Arabidopsis thaliana PAI2 – N-(5'-phosphoribosyl)anthranilate isomerase 2, chloroplastic

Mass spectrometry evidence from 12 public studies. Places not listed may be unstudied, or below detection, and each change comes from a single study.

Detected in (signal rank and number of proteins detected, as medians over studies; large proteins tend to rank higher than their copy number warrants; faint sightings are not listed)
seed | #2200 of 7800 (1 study)
seedling | #2300 of 6000 (6 studies, 640 to 3900)
whole plant | #2700 of 7300 (2 studies, 2600 to 2800)
root | #2900 of 6200 (2 studies, 2600 to 3200)

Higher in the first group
jasmonic acid vs control medium — chromatin-enriched fraction of 5-day-old etiolated Arabidopsis thaliana al6 mutant seedling shoots — quantified only in al6 JA (n=3)